Title: Cavia porcellus Ras-related C3 botulinum toxin substrate 1 (RAC1) [H0VCP4]

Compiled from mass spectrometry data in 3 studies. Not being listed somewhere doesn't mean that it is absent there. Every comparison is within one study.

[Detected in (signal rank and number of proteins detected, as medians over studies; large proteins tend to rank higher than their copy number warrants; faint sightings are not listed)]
- choroid — rank 1200 of 6700 (1 study)
- cochlea — rank 600 of 1300 (1 study)
- retina — rank 1500 of 6600 (1 study)
- sclera — rank 2300 of 6100 (1 study)

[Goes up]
- aortic constriction plus isoproterenol heart failure vs sham control — left ventricle free wall of guinea pig hearts — 1.3x (n=4)